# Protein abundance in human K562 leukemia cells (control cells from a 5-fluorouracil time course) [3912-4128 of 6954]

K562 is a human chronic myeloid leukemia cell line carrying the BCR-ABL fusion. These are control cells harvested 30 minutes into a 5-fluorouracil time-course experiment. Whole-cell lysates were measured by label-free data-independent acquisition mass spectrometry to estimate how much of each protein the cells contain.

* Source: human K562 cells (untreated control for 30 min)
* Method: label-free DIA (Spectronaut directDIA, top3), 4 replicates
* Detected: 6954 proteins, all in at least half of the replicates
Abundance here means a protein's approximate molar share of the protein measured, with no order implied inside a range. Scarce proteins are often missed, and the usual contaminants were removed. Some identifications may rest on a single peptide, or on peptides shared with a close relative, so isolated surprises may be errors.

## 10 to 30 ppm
Gene,Accession
ABL1,P00519
ACTR6,Q9GZN1
AGAP3,Q96P47
AKAP8,O43823
AKR1C2,P52895
ALAD,P13716
ALDH5A1,P51649
ALG1,Q9BT22
AMOTL1,Q8IY63
ANAPC2,Q9UJX6
ANKFY1,Q9P2R3
ANKLE2,Q86XL3
ANKRD27,Q96NW4
ANKRD28,O15084
APLP2,Q06481
ARFGEF1,Q9Y6D6
ARID1B,Q8NFD5
ARID2,Q68CP9
ARL5A,Q9Y689
ARL6IP6,Q8N6S5
ASPSCR1,Q9BZE9
ATP6AP2,O75787
AURKB,Q96GD4
B2M,P61769
BAK1,Q16611
BAZ1A,Q9NRL2
BCL10,O95999
C12orf57,Q99622
C5orf22,Q49AR2
C8orf82,Q6P1X6
CCNB2,O95067
CD63,P08962
CDK12,Q9NYV4
CDK8,P49336
CDS2,O95674
CENPV,Q7Z7K6
CFAP36,Q96G28
CHLSN,Q9BRJ6
COG2,Q14746
COQ7,Q99807
CPQ,Q9Y646
CUL7,Q14999
CUTC,Q9NTM9
CYP20A1,Q6UW02
CYP4F2,P78329
DERA,Q9Y315
DHRS4,Q9BTZ2
DMAP1,Q9NPF5
DNAJB4,Q9UDY4
DOCK7,Q96N67
DOK1,Q99704
EHHADH,Q08426
ELAPOR2,A8MWY0
EPB41L3,Q9Y2J2
EPHB4,P54760
ERBIN,Q96RT1
ERCC3,P19447
ERGIC3,Q9Y282
FAM118A,Q9NWS6
FAM120B,Q96EK7
FBXO6,Q9NRD1
FIBP,O43427
FPGS,Q05932
GALNS,P34059
GALNT8,Q9NY28
GAN,Q9H2C0
GATC,O43716
GEMIN2,O14893
GEMIN7,Q9H840
GGT1,P19440
GMPR2,Q9P2T1
GOPC,Q9HD26
GPATCH4,Q5T3I0
GPATCH8,Q9UKJ3
GPR89A/GPR89B,B7ZAQ6
GRB10,Q13322
GTF2A1,P52655
GTF3C6,Q969F1
GUF1,Q8N442
HECTD3,Q5T447
HMMR,O75330
HSF1,Q00613
IBTK,Q9P2D0
IDH3G,P51553
IKBKG,Q9Y6K9
INTS10,Q9NVR2
INTS7,Q9NVH2
IQSEC1,Q6DN90
IREB2,P48200
ISCA2,Q86U28
JUP,P14923
KIF1B,O60333
KIF23,Q02241
KIF4B,Q2VIQ3
LEMD3,Q9Y2U8
LIAS,O43766
LRCH1,Q9Y2L9
LUZP1,Q86V48
MAGEC2,Q9UBF1
MARCHF5,Q9NX47
MAX,P61244
MCCC1,Q96RQ3
MDP1,Q86V88
MED23,Q9ULK4
MFSD10,Q14728
MGST3,O14880
MICAL3,Q7RTP6
MIOS,Q9NXC5
MLF2,Q15773
MMAB,Q96EY8
MRPS14,O60783
MRPS18C,Q9Y3D5
MRPS30,Q9NP92
MRS2,Q9HD23
MTHFSD,Q2M296
MTMR2,Q13614
MYCBP2,O75592
MYH11,P35749
NDUFAF1,Q9Y375
NF1,P21359
NFATC1,O95644
NFIC,P08651
NISCH,Q9Y2I1
NME6,O75414
NOM1,Q5C9Z4
NUDT4B,A0A024RBG1
OGFOD3,Q6PK18
ORMDL1,Q9P0S3
OSBPL6,Q9BZF3
PATL1,Q86TB9
PDCD2L,Q9BRP1
PDLIM4,P50479
PDPR,Q8NCN5
PEX1,O43933
PHF19,Q5T6S3
PHF23,Q9BUL5
PHF3,Q92576
PHKG2,P15735
PIK3CB,P42338
PLCD4,Q9BRC7
PNISR,Q8TF01
POLR3B,Q9NW08
POLRMT,O00411
PPP2R5A,Q15172
PRDM15,P57071
PTCD2,Q8WV60
PTK7,Q13308
PURB,Q96QR8
PYM1,Q9BRP8
RABGAP1L,Q5R372
RAP2C,Q9Y3L5
RCN2,Q14257
RCN3,Q96D15
RCOR3,Q9P2K3
RCSD1,Q6JBY9
RDH10,Q8IZV5
RELN,P78509
RILPL1,Q5EBL4
RIMOC1,A6NDU8
RIOK1,Q9BRS2
RPL26,P61254
RPL39/RPL39P5,P62891
SAP30,O75446
SCAF11,Q99590
SCAMP2,O15127
SCML2,Q9UQR0
SETD7,Q8WTS6
SFSWAP,Q12872
SHCBP1,Q8NEM2
SIAE,Q9HAT2
SKA1,Q96BD8
SLC35F6,Q8N357
SMAD4,Q13485
SMARCD1,Q96GM5
SMARCD2,Q92925
SPART,Q8N0X7
SPAST,Q9UBP0
STX16,O14662
STX4,Q12846
SUGP1,Q8IWZ8
SYVN1,Q86TM6
TACC1,O75410
TAGLN3,Q9UI15
TAMM41,Q96BW9
TANGO6,Q9C0B7
TAOK2,Q9UL54
TENT4B,Q8NDF8
THADA,Q6YHU6
TLE3,Q04726
TMEM245,Q9H330
TMX4,Q9H1E5
TRAFD1,O14545
TRAM1,Q15629
TRAPPC6A,O75865
TRAPPC6B,Q86SZ2
TRIM24,O15164
TRIM27,P14373
TRIM32,Q13049
TRMT6,Q9UJA5
TTC9C,Q8N5M4
TTK,P33981
TXN2,Q99757
UBXN4,Q92575
USP34,Q70CQ2
UTP11,Q9Y3A2
UTP25,Q68CQ4
VPS45,Q9NRW7
WAPL,Q7Z5K2
WASL,O00401
WDR41,Q9HAD4
WDR91,A4D1P6
XPR1,Q9UBH6
YTHDF1,Q9BYJ9
ZC3H13,Q5T200
ZFAND1,Q8TCF1
ZFYVE19,Q96K21
ZMIZ1,Q9ULJ6